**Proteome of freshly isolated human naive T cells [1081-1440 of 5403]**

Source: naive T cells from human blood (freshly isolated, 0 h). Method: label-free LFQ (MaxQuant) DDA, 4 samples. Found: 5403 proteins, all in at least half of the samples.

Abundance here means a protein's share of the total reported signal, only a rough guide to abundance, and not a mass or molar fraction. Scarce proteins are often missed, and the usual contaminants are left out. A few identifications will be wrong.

- MCTS1 Malignant T-cell-amplified sequence 1 [Q9ULC4] | 150 ppm
- PRPF4 U4/U6 small nuclear ribonucleoprotein Prp4 [O43172] | 150 ppm
- NIT2 Omega-amidase NIT2 [Q9NQR4] | 150 ppm
- PPP6C Serine/threonine-protein phosphatase 6 catalytic subunit [O00743] | 140 ppm
- MACF1 Microtubule actin crosslinking factor 1 [H3BPE1] | 140 ppm
- TBC1D10C Carabin [Q8IV04] | 140 ppm
- PTK2B Protein-tyrosine kinase 2-beta [Q14289] | 140 ppm
- NAT10 RNA cytidine acetyltransferase [Q9H0A0] | 140 ppm
- ILKAP Integrin-linked kinase-associated serine/threonine phosphatase 2C [Q9H0C8] | 140 ppm
- RIGI Antiviral innate immune response receptor RIG-I [O95786] | 140 ppm
- RNASET2 Ribonuclease T2 [O00584] | 140 ppm
- USO1 General vesicular transport factor p115 [O60763] | 140 ppm
- XPO7 Exportin-7 [Q9UIA9] | 140 ppm
- ACADSB Short/branched chain specific acyl-CoA dehydrogenase, mitochondrial [P45954] | 140 ppm
- FAM120A Constitutive coactivator of PPAR-gamma-like protein 1 [Q9NZB2] | 140 ppm
- PYCARD Apoptosis-associated speck-like protein containing a CARD [Q9ULZ3] | 140 ppm
- GSPT1 Eukaryotic peptide chain release factor GTP-binding subunit ERF3A [P15170] | 140 ppm
- NAE1 NEDD8-activating enzyme E1 regulatory subunit [Q13564] | 140 ppm
- NDUFS3 NADH dehydrogenase [ubiquinone] iron-sulfur protein 3, mitochondrial [O75489] | 140 ppm
- EIF1/EIF1B Eukaryotic translation initiation factor 1 [P41567] | 140 ppm
- HNRNPH2 Heterogeneous nuclear ribonucleoprotein H2 [P55795] | 140 ppm
- GSTM3 Glutathione S-transferase Mu 3 [P21266] | 140 ppm
- PFAS Phosphoribosylformylglycinamidine synthase [O15067] | 140 ppm
- SLTM SAFB-like transcription modulator [Q9NWH9] | 140 ppm
- METAP1 Methionine aminopeptidase 1 [P53582] | 140 ppm
- SMAP Small acidic protein [O00193] | 140 ppm
- NDRG1 Protein NDRG1 [Q92597] | 140 ppm
- SMU1 WD40 repeat-containing protein SMU1 [Q2TAY7] | 140 ppm
- CGGBP1 CGG triplet repeat-binding protein 1 [Q9UFW8] | 140 ppm
- FEN1 Flap endonuclease 1 [P39748] | 140 ppm
- EML2 Echinoderm microtubule-associated protein-like 2 [O95834] | 140 ppm
- CHCHD3 MICOS complex subunit MIC19 [Q9NX63] | 140 ppm
- GIMAP8 GTPase IMAP family member 8 [Q8ND71] | 140 ppm
- WDR5 WD repeat-containing protein 5 [P61964] | 140 ppm
- CHORDC1 Cysteine and histidine-rich domain-containing protein 1 [Q9UHD1] | 140 ppm
- BCL11B B-cell lymphoma/leukemia 11B [Q9C0K0] | 140 ppm
- CYTH1 Cytohesin-1 [Q15438] | 140 ppm
- PPP2R2A Serine/threonine-protein phosphatase 2A 55 kDa regulatory subunit B alpha isoform [P63151] | 140 ppm
- ENOPH1 Enolase-phosphatase E1 [Q9UHY7] | 140 ppm
- NCBP1 Nuclear cap-binding protein subunit 1 [Q09161] | 140 ppm
- ELOB Elongin-B [Q15370] | 140 ppm
- HIBADH 3-hydroxyisobutyrate dehydrogenase, mitochondrial [P31937] | 140 ppm
- ZNF207 BUB3-interacting and GLEBS motif-containing protein ZNF207 [O43670] | 140 ppm
- LSM6 U6 snRNA-associated Sm-like protein LSm6 [P62312] | 140 ppm
- NIF3L1 NIF3-like protein 1 [Q9GZT8] | 140 ppm
- AGK Acylglycerol kinase, mitochondrial [Q53H12] | 140 ppm
- DSTN Destrin [P60981] | 140 ppm
- EEA1 Early endosome antigen 1 [Q15075] | 140 ppm
- BCAP31 B-cell receptor-associated protein 31 [P51572] | 140 ppm
- UBQLN1 Ubiquilin-1 [Q9UMX0] | 140 ppm
- SH2D1A SH2 domain-containing protein 1A [O60880] | 140 ppm
- ABLIM1 Actin-binding LIM protein 1 [O14639] | 140 ppm
- NUP98 Nuclear pore complex protein Nup98-Nup96 [P52948] | 140 ppm
- PSMD4 26S proteasome non-ATPase regulatory subunit 4 [P55036] | 140 ppm
- APBB1IP Amyloid beta A4 precursor protein-binding family B member 1-interacting protein [Q7Z5R6] | 140 ppm
- MTDH Protein LYRIC [Q86UE4] | 140 ppm
- IGHG2 Immunoglobulin heavy constant gamma 2 [P01859] | 140 ppm, found in 3 of 4
- SART1 U4/U6.U5 tri-snRNP-associated protein 1 [O43290] | 140 ppm
- COPE Coatomer subunit epsilon [O14579] | 140 ppm
- HAGH Hydroxyacylglutathione hydrolase, mitochondrial [Q16775] | 130 ppm
- NDUFAB1 Acyl carrier protein, mitochondrial [O14561] | 130 ppm
- ACADS Short-chain specific acyl-CoA dehydrogenase, mitochondrial [P16219] | 130 ppm
- CTSD Cathepsin D [P07339] | 130 ppm
- DNAJA2 DnaJ homolog subfamily A member 2 [O60884] | 130 ppm
- TXNRD1 Thioredoxin reductase 1, cytoplasmic [Q16881] | 130 ppm
- NDUFA4 Cytochrome c oxidase subunit NDUFA4 [O00483] | 130 ppm
- PSMD8 26S proteasome non-ATPase regulatory subunit 8 [P48556] | 130 ppm
- SLC25A12 Electrogenic aspartate/glutamate antiporter SLC25A12, mitochondrial [O75746] | 130 ppm
- SAFB Scaffold attachment factor B1 [Q15424] | 130 ppm
- CZIB CXXC motif containing zinc binding protein [Q9NWV4] | 130 ppm
- OGT UDP-N-acetylglucosamine--peptide N-acetylglucosaminyltransferase 110 kDa subunit [O15294] | 130 ppm
- DDX60 Probable ATP-dependent RNA helicase DDX60 [Q8IY21] | 130 ppm
- BTF3L4 Transcription factor BTF3 homolog 4 [Q96K17] | 130 ppm
- ACADM Medium-chain specific acyl-CoA dehydrogenase, mitochondrial [P11310] | 130 ppm
- ATP6V1A V-type proton ATPase catalytic subunit A [P38606] | 130 ppm
- PTPRCAP Protein tyrosine phosphatase receptor type C-associated protein [Q14761] | 130 ppm
- AGO2 Protein argonaute-2 [Q9UKV8] | 130 ppm
- EIF5 Eukaryotic translation initiation factor 5 [P55010] | 130 ppm
- CYC1 Cytochrome c1, heme protein, mitochondrial [P08574] | 130 ppm
- GIMAP7 GTPase IMAP family member 7 [Q8NHV1] | 130 ppm
- CDKN2AIP CDKN2A-interacting protein [Q9NXV6] | 130 ppm
- DCK Deoxycytidine kinase [P27707] | 130 ppm
- RELA Transcription factor p65 [Q04206] | 130 ppm
- TERF2IP Telomeric repeat-binding factor 2-interacting protein 1 [Q9NYB0] | 130 ppm
- PDIA6 Protein disulfide-isomerase A6 [Q15084] | 130 ppm
- DPP7 Dipeptidyl peptidase 2 [Q9UHL4] | 130 ppm
- SF3A2 Splicing factor 3A subunit 2 [Q15428] | 130 ppm
- HMGN1 Non-histone chromosomal protein HMG-14 [P05114] | 130 ppm
- PPP1R2/PPP1R2B Protein phosphatase inhibitor 2 [P41236] | 130 ppm
- RANBP3 Ran-binding protein 3 [B7Z7F3] | 130 ppm
- ECHDC1 Ethylmalonyl-CoA decarboxylase [Q9NTX5] | 130 ppm
- LMAN2 Vesicular integral-membrane protein VIP36 [Q12907] | 130 ppm
- YY1 Transcriptional repressor protein YY1 [P25490] | 130 ppm
- QDPR Dihydropteridine reductase [P09417] | 130 ppm
- IDH3B Isocitrate dehydrogenase [NAD] subunit beta, mitochondrial [O43837] | 130 ppm
- MYCBP2 E3 ubiquitin-protein ligase MYCBP2 [O75592] | 130 ppm
- CAMK2G Calcium/calmodulin-dependent protein kinase type II subunit gamma [Q13555] | 130 ppm
- DPP3 Dipeptidyl peptidase 3 [Q9NY33] | 130 ppm
- SUPT6H Transcription elongation factor SPT6 [Q7KZ85] | 130 ppm
- TBL1XR1 F-box-like/WD repeat-containing protein TBL1XR1 [Q9BZK7] | 130 ppm
- GIT1 ARF GTPase-activating protein GIT1 [Q9Y2X7] | 130 ppm
- PPIH Peptidyl-prolyl cis-trans isomerase H [O43447] | 130 ppm
- STK38 Serine/threonine-protein kinase 38 [Q15208] | 130 ppm
- CD247 T-cell surface glycoprotein CD3 zeta chain [P20963] | 130 ppm
- AHSA1 Activator of 90 kDa heat shock protein ATPase homolog 1 [O95433] | 130 ppm
- CDKN1B Cyclin-dependent kinase inhibitor 1B [P46527] | 130 ppm
- KIF5B Kinesin-1 heavy chain [P33176] | 130 ppm
- CAPG Macrophage-capping protein [P40121] | 130 ppm
- GBP2 Guanylate-binding protein 2 [P32456] | 130 ppm
- HMOX2 Heme oxygenase 2 [P30519] | 130 ppm
- MOGS Mannosyl-oligosaccharide glucosidase [Q13724] | 130 ppm
- EDC4 Enhancer of mRNA-decapping protein 4 [Q6P2E9] | 130 ppm
- LSM4 U6 snRNA-associated Sm-like protein LSm4 [Q9Y4Z0] | 130 ppm
- TOMM70 Mitochondrial import receptor subunit TOM70 [O94826] | 130 ppm
- UQCRB Cytochrome b-c1 complex subunit 7 [P14927] | 130 ppm
- PDCD11 Protein RRP5 homolog [Q14690] | 130 ppm
- SARS2 Serine--tRNA ligase, mitochondrial [Q9NP81] | 120 ppm
- NUP133 Nuclear pore complex protein Nup133 [Q8WUM0] | 120 ppm
- G3BP1 Ras GTPase-activating protein-binding protein 1 [Q13283] | 120 ppm
- WIPF1 WAS/WASL-interacting protein family member 1 [O43516] | 120 ppm
- ATP6V1B2 V-type proton ATPase subunit B, brain isoform [P21281] | 120 ppm
- TIAL1 Nucleolysin TIAR [Q01085] | 120 ppm
- SRSF9 Serine/arginine-rich splicing factor 9 [Q13242] | 120 ppm
- CTSB Cathepsin B [P07858] | 120 ppm
- MAP2K1 Dual specificity mitogen-activated protein kinase kinase 1 [Q02750] | 120 ppm
- OSBPL8 Oxysterol-binding protein-related protein 8 [Q9BZF1] | 120 ppm
- SACM1L Phosphatidylinositol-3-phosphatase SAC1 [Q9NTJ5] | 120 ppm
- NUP214 Nuclear pore complex protein Nup214 [P35658] | 120 ppm
- RBM12 RNA-binding protein 12 [Q9NTZ6] | 120 ppm
- PHF5A PHD finger-like domain-containing protein 5A [Q7RTV0] | 120 ppm
- AK3 GTP:AMP phosphotransferase AK3, mitochondrial [Q9UIJ7] | 120 ppm
- TRA2A Transformer-2 protein homolog alpha [Q13595] | 120 ppm
- CAMK4 Calcium/calmodulin-dependent protein kinase type IV [Q16566] | 120 ppm
- AP2M1 AP-2 complex subunit mu [Q96CW1] | 120 ppm
- NDUFA13 NADH dehydrogenase [ubiquinone] 1 alpha subcomplex subunit 13 [Q9P0J0] | 120 ppm
- SAR1A Small COPII coat GTPase SAR1A [Q9NR31] | 120 ppm
- TRIM25 E3 ubiquitin/ISG15 ligase TRIM25 [Q14258] | 120 ppm
- ADPRS ADP-ribosylhydrolase ARH3 [Q9NX46] | 120 ppm
- RCC1 Regulator of chromosome condensation [P18754] | 120 ppm
- PSPC1 Paraspeckle component 1 [Q8WXF1] | 120 ppm
- ACTL6A Actin-like protein 6A [O96019] | 120 ppm
- DNAJA1 DnaJ homolog subfamily A member 1 [P31689] | 120 ppm
- ARHGAP30 Rho GTPase-activating protein 30 [Q7Z6I6] | 120 ppm
- FUBP3 Far upstream element-binding protein 3 [Q96I24] | 120 ppm
- TRNT1 CCA tRNA nucleotidyltransferase 1, mitochondrial [Q96Q11] | 120 ppm
- USP39 Ubiquitin carboxyl-terminal hydrolase 39 [Q53GS9] | 120 ppm
- TRRAP Transformation/transcription domain associated protein [F2Z2U4] | 120 ppm
- TXNL1 Thioredoxin-like protein 1 [O43396] | 120 ppm
- MX1 Interferon-induced GTP-binding protein Mx1 [P20591] | 120 ppm
- KPNA4 Importin subunit alpha-3 [O00629] | 120 ppm
- HDHD2 Haloacid dehalogenase-like hydrolase domain-containing protein 2 [Q9H0R4] | 120 ppm
- NDUFA8 NADH dehydrogenase [ubiquinone] 1 alpha subcomplex subunit 8 [P51970] | 120 ppm
- SLC25A5 ADP/ATP translocase 2 [P05141] | 120 ppm
- SEC24C Protein transport protein Sec24C [P53992] | 120 ppm
- DYNC1LI1 Cytoplasmic dynein 1 light intermediate chain 1 [Q9Y6G9] | 120 ppm
- CDK11B Cyclin-dependent kinase 11B [P21127] | 120 ppm
- TRIM21 E3 ubiquitin-protein ligase TRIM21 [P19474] | 120 ppm
- HSP90AB2P Putative heat shock protein HSP 90-beta 2 [Q58FF8] | 120 ppm
- RASSF2 Ras association domain-containing protein 2 [P50749] | 110 ppm
- PTER N-acetyltaurine hydrolase [Q96BW5] | 110 ppm
- XPC DNA repair protein complementing XP-C cells [Q01831] | 110 ppm
- SBF1 Myotubularin-related protein 5 [O95248] | 110 ppm
- APEH Acylamino-acid-releasing enzyme [P13798] | 110 ppm
- DOK2 Docking protein 2 [O60496] | 110 ppm
- NOLC1 Nucleolar and coiled-body phosphoprotein 1 [Q14978] | 110 ppm
- UQCRFS1/UQCRFS1P1 Cytochrome b-c1 complex subunit Rieske, mitochondrial [P47985] | 110 ppm
- NAMPT Nicotinamide phosphoribosyltransferase [P43490] | 110 ppm
- DGKZ Diacylglycerol kinase zeta [Q13574] | 110 ppm
- STAT6 Signal transducer and activator of transcription 6 [P42226] | 110 ppm
- PTPN11 Tyrosine-protein phosphatase non-receptor type 11 [Q06124] | 110 ppm
- NUDC Nuclear migration protein nudC [Q9Y266] | 110 ppm
- PCNP PEST proteolytic signal-containing nuclear protein [Q8WW12] | 110 ppm
- TECR Very-long-chain enoyl-CoA reductase [Q9NZ01] | 110 ppm
- NDUFB9 NADH dehydrogenase [ubiquinone] 1 beta subcomplex subunit 9 [Q9Y6M9] | 110 ppm
- HDHD3 Haloacid dehalogenase-like hydrolase domain-containing protein 3 [Q9BSH5] | 110 ppm
- TNFAIP8L2 Tumor necrosis factor alpha-induced protein 8-like protein 2 [Q6P589] | 110 ppm
- AP2A2 AP-2 complex subunit alpha-2 [O94973] | 110 ppm
- PAXX Protein PAXX [Q9BUH6] | 110 ppm
- THOC2 THO complex subunit 2 [Q8NI27] | 110 ppm
- IST1 IST1 homolog [P53990] | 110 ppm
- RBM4 RNA-binding protein 4 [Q9BWF3] | 110 ppm
- CPSF1 Cleavage and polyadenylation specificity factor subunit 1 [Q10570] | 110 ppm
- USP47 Ubiquitin carboxyl-terminal hydrolase 47 [Q96K76] | 110 ppm
- MAT2A S-adenosylmethionine synthase isoform type-2 [P31153] | 110 ppm
- PITRM1 Presequence protease, mitochondrial [Q5JRX3] | 110 ppm
- EFHD2 EF-hand domain-containing protein D2 [Q96C19] | 110 ppm
- AFG3L2 Mitochondrial inner membrane m-AAA protease component AFG3L2 [Q9Y4W6] | 110 ppm
- EIF3K Eukaryotic translation initiation factor 3 subunit K [Q9UBQ5] | 110 ppm
- AP3B1 AP-3 complex subunit beta-1 [O00203] | 110 ppm
- HEATR1 HEAT repeat-containing protein 1 [Q9H583] | 110 ppm
- SRRM1 Serine/arginine repetitive matrix protein 1 [Q8IYB3] | 110 ppm
- SEC23A Protein transport protein Sec23A [Q15436] | 110 ppm
- GRK6 G protein-coupled receptor kinase 6 [P43250] | 110 ppm
- PKN1 Serine/threonine-protein kinase N1 [Q16512] | 110 ppm
- WDR37 WD repeat-containing protein 37 [Q9Y2I8] | 110 ppm
- CKAP5 Cytoskeleton-associated protein 5 [Q14008] | 110 ppm
- NOP2 28S rRNA (cytosine(4447)-C(5))-methyltransferase [P46087] | 110 ppm
- SKIC8 Superkiller complex protein 8 [Q9GZS3] | 110 ppm
- ATP5MG ATP synthase F(0) complex subunit g, mitochondrial [O75964] | 110 ppm
- EIF1AY Eukaryotic translation initiation factor 1A, Y-chromosomal [O14602] | 110 ppm
- DPYSL2 Dihydropyrimidinase-related protein 2 [Q16555] | 110 ppm
- SRSF5 Serine/arginine-rich splicing factor 5 [Q13243] | 110 ppm
- ARPC5L Actin-related protein 2/3 complex subunit 5-like protein [Q9BPX5] | 110 ppm
- SON Protein SON [P18583] | 110 ppm
- METAP2 Methionine aminopeptidase 2 [P50579] | 110 ppm
- PPWD1 Peptidylprolyl isomerase domain and WD repeat-containing protein 1 [Q96BP3] | 110 ppm
- NDUFV2 NADH dehydrogenase [ubiquinone] flavoprotein 2, mitochondrial [P19404] | 110 ppm
- OSGEP tRNA N6-adenosine threonylcarbamoyltransferase [Q9NPF4] | 110 ppm
- NDUFB10 NADH dehydrogenase [ubiquinone] 1 beta subcomplex subunit 10 [O96000] | 110 ppm
- ARHGAP9 Rho GTPase activating protein 9 [R4GN15] | 110 ppm
- BRD4 Bromodomain-containing protein 4 [O60885] | 110 ppm
- PSMF1 Proteasome inhibitor PI31 subunit [Q92530] | 110 ppm
- PDAP1 28 kDa heat- and acid-stable phosphoprotein [Q13442] | 110 ppm
- HPX Hemopexin [P02790] | 110 ppm
- EEFSEC Selenocysteine-specific elongation factor [P57772] | 110 ppm
- PI4K2A Phosphatidylinositol 4-kinase type 2-alpha [Q9BTU6] | 110 ppm
- RPIA Ribose-5-phosphate isomerase [P49247] | 110 ppm
- RTCA RNA 3'-terminal phosphate cyclase [O00442] | 100 ppm
- ANKFY1 Rabankyrin-5 [Q9P2R3] | 100 ppm
- SLC25A1 Tricarboxylate transport protein, mitochondrial [P53007] | 100 ppm
- PRPF3 U4/U6 small nuclear ribonucleoprotein Prp3 [O43395] | 100 ppm
- BLMH Bleomycin hydrolase [Q13867] | 100 ppm
- BRIX1 Ribosome biogenesis protein BRX1 homolog [Q8TDN6] | 100 ppm
- ARL8A ADP-ribosylation factor-like protein 8A [Q96BM9] | 100 ppm
- COPS6 COP9 signalosome complex subunit 6 [Q7L5N1] | 100 ppm
- FHL1 Four and a half LIM domains protein 1 [Q13642] | 100 ppm
- HLA-C HLA class I histocompatibility antigen, C alpha chain [P10321] | 100 ppm
- LGALS1 Galectin-1 [P09382] | 100 ppm
- GLRX3 Glutaredoxin-3 [O76003] | 100 ppm
- C19orf53 Leydig cell tumor 10 kDa protein homolog [Q9UNZ5] | 100 ppm
- QARS1 Glutamine--tRNA ligase [P47897] | 100 ppm
- RASA2 Ras GTPase-activating protein 2 [Q15283] | 100 ppm
- GALM Galactose mutarotase [Q96C23] | 100 ppm
- DNPH1 5-hydroxymethyl-dUMP N-hydrolase [O43598] | 100 ppm
- FIS1 Mitochondrial fission 1 protein [Q9Y3D6] | 100 ppm
- AIMP1 Aminoacyl tRNA synthase complex-interacting multifunctional protein 1 [Q12904] | 100 ppm
- NECAP2 Adaptin ear-binding coat-associated protein 2 [Q9NVZ3] | 100 ppm
- CHMP4B Charged multivesicular body protein 4b [Q9H444] | 100 ppm
- SRSF11 Serine/arginine-rich splicing factor 11 [Q05519] | 100 ppm
- SATB1 DNA-binding protein SATB1 [Q01826] | 100 ppm
- LSM8 U6 snRNA-associated Sm-like protein LSm8 [O95777] | 100 ppm
- TXNDC17 Thioredoxin domain-containing protein 17 [Q9BRA2] | 100 ppm
- TMX1 Thioredoxin-related transmembrane protein 1 [Q9H3N1] | 100 ppm
- AP1B1 AP-1 complex subunit beta-1 [Q10567] | 100 ppm
- PNPT1 Polyribonucleotide nucleotidyltransferase 1, mitochondrial [Q8TCS8] | 100 ppm
- ARHGAP15 Rho GTPase-activating protein 15 [Q53QZ3] | 100 ppm
- LRCH4 Leucine-rich repeat and calponin homology domain-containing protein 4 [O75427] | 100 ppm
- FDPS Farnesyl pyrophosphate synthase [P14324] | 99 ppm
- MTCH2 Mitochondrial carrier homolog 2 [Q9Y6C9] | 99 ppm
- FN3KRP Ketosamine-3-kinase [Q9HA64] | 99 ppm
- AGO1 Protein argonaute-1 [Q9UL18] | 99 ppm
- HDGFL2 Hepatoma-derived growth factor-related protein 2 [Q7Z4V5] | 99 ppm
- VAPA Vesicle-associated membrane protein-associated protein A [Q9P0L0] | 99 ppm
- RASA3 Ras GTPase-activating protein 3 [Q14644] | 98 ppm
- RAB10 Ras-related protein Rab-10 [P61026] | 98 ppm
- DRG1 Developmentally-regulated GTP-binding protein 1 [Q9Y295] | 98 ppm
- ELOC Elongin-C [Q15369] | 98 ppm
- GNG2 Guanine nucleotide-binding protein G(I)/G(S)/G(O) subunit gamma-2 [P59768] | 98 ppm
- EIF6 Eukaryotic translation initiation factor 6 [P56537] | 98 ppm
- MOB1A/MOB1B MOB kinase activator 1A [Q9H8S9] | 98 ppm
- NRBP1 Nuclear receptor-binding protein [Q9UHY1] | 98 ppm
- PSMD14 26S proteasome non-ATPase regulatory subunit 14 [O00487] | 97 ppm
- C6 Complement component C6 [P13671] | 96 ppm
- PITPNB Phosphatidylinositol transfer protein beta isoform [P48739] | 96 ppm
- SAMD9 Sterile alpha motif domain-containing protein 9 [Q5K651] | 96 ppm
- PPP1R18 Phostensin [Q6NYC8] | 96 ppm
- CD4 T-cell surface glycoprotein CD4 [P01730] | 96 ppm
- NUP153 Nuclear pore complex protein Nup153 [P49790] | 96 ppm
- C8B Complement component C8 beta chain [P07358] | 96 ppm
- CAMK2D Calcium/calmodulin-dependent protein kinase type II subunit delta [Q13557] | 96 ppm
- ETF1 Eukaryotic peptide chain release factor subunit 1 [P62495] | 95 ppm
- CHERP Calcium homeostasis endoplasmic reticulum protein [Q8IWX8] | 95 ppm
- GALT Galactose-1-phosphate uridylyltransferase [P07902] | 95 ppm
- DNM1L Dynamin-1-like protein [O00429] | 95 ppm
- ARHGAP17 Rho GTPase-activating protein 17 [Q68EM7] | 95 ppm
- PPM1G Protein phosphatase 1G [O15355] | 95 ppm
- WDR36 WD repeat-containing protein 36 [Q8NI36] | 95 ppm
- EDF1 Endothelial differentiation-related factor 1 [O60869] | 95 ppm
- ENSA Alpha-endosulfine [O43768] | 95 ppm
- LSM3 U6 snRNA-associated Sm-like protein LSm3 [P62310] | 95 ppm
- SNRPC U1 small nuclear ribonucleoprotein C [P09234] | 94 ppm
- THEMIS Protein THEMIS [Q8N1K5] | 94 ppm
- ISG20 Interferon-stimulated gene 20 kDa protein [Q96AZ6] | 94 ppm
- PELP1 Proline-, glutamic acid- and leucine-rich protein 1 [Q8IZL8] | 94 ppm
- CPSF2 Cleavage and polyadenylation specificity factor subunit 2 [Q9P2I0] | 94 ppm
- CSNK2B Casein kinase II subunit beta [P67870] | 94 ppm
- FXN Frataxin, mitochondrial [Q16595] | 94 ppm
- CISD1 CDGSH iron-sulfur domain-containing protein 1 [Q9NZ45] | 93 ppm
- PRKRA Interferon-inducible double-stranded RNA-dependent protein kinase activator A [O75569] | 93 ppm
- GRAP GRB2-related adapter protein [Q13588] | 93 ppm
- CHMP7 Charged multivesicular body protein 7 [Q8WUX9] | 93 ppm
- MRE11 Double-strand break repair protein MRE11 [P49959] | 92 ppm
- GCDH Glutaryl-CoA dehydrogenase, mitochondrial [Q92947] | 92 ppm
- PANK4 4'-phosphopantetheine phosphatase [Q9NVE7] | 92 ppm
- DIABLO Diablo IAP-binding mitochondrial protein [Q9NR28] | 92 ppm
- SF3B5 Splicing factor 3B subunit 5 [Q9BWJ5] | 92 ppm
- AP1M1 AP-1 complex subunit mu-1 [Q9BXS5] | 91 ppm
- CD3G T-cell surface glycoprotein CD3 gamma chain [P09693] | 91 ppm
- GOT1 Aspartate aminotransferase, cytoplasmic [P17174] | 91 ppm
- WDR44 WD repeat-containing protein 44 [Q5JSH3] | 91 ppm
- CYB5R1 NADH-cytochrome b5 reductase 1 [Q9UHQ9] | 91 ppm
- STING1 Stimulator of interferon genes protein [Q86WV6] | 90 ppm
- RBM17 Splicing factor 45 [Q96I25] | 90 ppm
- PDE12 2',5'-phosphodiesterase 12 [Q6L8Q7] | 90 ppm
- CDK5RAP3 CDK5 regulatory subunit-associated protein 3 [Q96JB5] | 90 ppm
- ATP5F1D ATP synthase F(1) complex subunit delta, mitochondrial [P30049] | 90 ppm
- BAX Apoptosis regulator BAX [Q07812] | 90 ppm
- RAE1 mRNA export factor RAE1 [P78406] | 90 ppm
- CEP135 Centrosomal protein of 135 kDa [Q66GS9] | 90 ppm
- ITPA Inosine triphosphate pyrophosphatase [Q9BY32] | 90 ppm
- RAB2A Ras-related protein Rab-2A [P61019] | 89 ppm
- NDUFA6 NADH dehydrogenase [ubiquinone] 1 alpha subcomplex subunit 6 [P56556] | 89 ppm
- PTPN7 Tyrosine-protein phosphatase non-receptor type 7 [P35236] | 89 ppm
- ARRB2 Beta-arrestin-2 [P32121] | 89 ppm
- DBR1 Lariat debranching enzyme [Q9UK59] | 89 ppm
- AKAP13 A-kinase anchor protein 13 [Q12802] | 89 ppm
- NUP160 Nuclear pore complex protein Nup160 [Q12769] | 89 ppm
- MGST3 Glutathione S-transferase 3, mitochondrial [O14880] | 89 ppm
- AP1G1 AP-1 complex subunit gamma-1 [O43747] | 89 ppm
- BZW1 eIF5-mimic protein 2 [Q7L1Q6] | 89 ppm
- PRRC2C Protein PRRC2C [Q9Y520] | 89 ppm
- ARHGEF2 Rho guanine nucleotide exchange factor 2 [Q92974] | 88 ppm
- PRPF40A Pre-mRNA-processing factor 40 homolog A [O75400] | 88 ppm
- PPAT Amidophosphoribosyltransferase [Q06203] | 88 ppm
- CBX1 Chromobox protein homolog 1 [P83916] | 88 ppm
- PBRM1 Protein polybromo-1 [Q86U86] | 88 ppm
- LUC7L3 Luc7-like protein 3 [O95232] | 88 ppm
- CHCHD2/CHCHD2P9 Coiled-coil-helix-coiled-coil-helix domain-containing protein 2 [Q9Y6H1] | 88 ppm
- GPS1 COP9 signalosome complex subunit 1 [Q13098] | 88 ppm
- COPZ1 Coatomer subunit zeta-1 [P61923] | 88 ppm
- PLXNA1 Plexin-A1 [Q9UIW2] | 88 ppm
- EXOSC10 Exosome complex component 10 [Q01780] | 87 ppm
- RNPS1 RNA-binding protein with serine-rich domain 1 [Q15287] | 87 ppm
- RAC1/RAC3 Ras-related C3 botulinum toxin substrate 1 [P63000] | 87 ppm
- PPP1R8 Nuclear inhibitor of protein phosphatase 1 [Q12972] | 87 ppm
- OARD1 ADP-ribose glycohydrolase OARD1 [Q9Y530] | 87 ppm
- GFPT1 Glutamine--fructose-6-phosphate aminotransferase [isomerizing] 1 [Q06210] | 87 ppm
- HDDC3 Guanosine-3',5'-bis(diphosphate) 3'-pyrophosphohydrolase MESH1 [Q8N4P3] | 87 ppm
- PRKD2 Serine/threonine-protein kinase D2 [Q9BZL6] | 87 ppm
- HEBP2 Heme-binding protein 2 [Q9Y5Z4] | 87 ppm
- DIS3 Exosome complex exonuclease RRP44 [Q9Y2L1] | 87 ppm
- ETS1 Protein C-ets-1 [P14921] | 86 ppm
- SUGT1 Protein SGT1 homolog [Q9Y2Z0] | 86 ppm
- LEF1 Lymphoid enhancer-binding factor 1 [Q9UJU2] | 86 ppm
- UBA3 NEDD8-activating enzyme E1 catalytic subunit [Q8TBC4] | 86 ppm
- CSRP1 Cysteine and glycine-rich protein 1 [P21291] | 86 ppm
- SNX6 Sorting nexin-6 [Q9UNH7] | 86 ppm
- PSAP Prosaposin [P07602] | 86 ppm
- CRYL1 Lambda-crystallin homolog [Q9Y2S2] | 86 ppm
- BCAS2 Pre-mRNA-splicing factor SPF27 [O75934] | 86 ppm
- NPLOC4 Nuclear protein localization protein 4 homolog [Q8TAT6] | 86 ppm
- SRP54 Signal recognition particle subunit SRP54 [P61011] | 86 ppm
- CBFB Core-binding factor subunit beta [Q13951] | 86 ppm
- AMPD2 AMP deaminase 2 [Q01433] | 85 ppm
- CSDE1 Cold shock domain-containing protein E1 [O75534] | 85 ppm
- PITPNA Phosphatidylinositol transfer protein alpha isoform [Q00169] | 85 ppm
- SKIC3 Superkiller complex protein 3 [Q6PGP7] | 85 ppm
- AP3D1 AP-3 complex subunit delta-1 [O14617] | 85 ppm
- TBCB Tubulin-folding cofactor B [Q99426] | 85 ppm
- PTPN1 Tyrosine-protein phosphatase non-receptor type 1 [P18031] | 85 ppm